Effect of one day of oleic and palmitic acid on human HepG2/C3A liver spheroids

HepG2/C3A liver cell spheroids, grown for 21 days in rotary bioreactors, were given 65 µM oleic acid and 45 µM palmitic acid bound to albumin for one day. They were compared with spheroids kept in standard medium. The aim was to model the lipid overload of early non-alcoholic fatty liver disease at physiologically relevant concentrations.

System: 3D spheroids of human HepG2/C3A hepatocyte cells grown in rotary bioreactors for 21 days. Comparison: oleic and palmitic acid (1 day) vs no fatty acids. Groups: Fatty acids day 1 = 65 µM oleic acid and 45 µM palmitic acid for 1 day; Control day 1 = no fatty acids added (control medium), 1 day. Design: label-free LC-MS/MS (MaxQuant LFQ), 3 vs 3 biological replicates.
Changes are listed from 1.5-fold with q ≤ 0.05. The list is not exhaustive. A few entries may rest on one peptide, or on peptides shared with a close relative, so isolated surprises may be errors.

Of 4541 proteins compared, 1 was higher and none lower in “Fatty acids day 1” than in “Control day 1”.

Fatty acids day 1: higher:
gene,fold,consistent_replicates,q
PLIN2,1.6x,3/3,0.02

Perilipin-2 rose. It coats intracellular lipid droplets and is stabilised when cells store excess fatty acid as neutral lipid, so its rise fits early droplet formation. These spheroids were sampled one day after a medium change, in a fed rather than fasting state.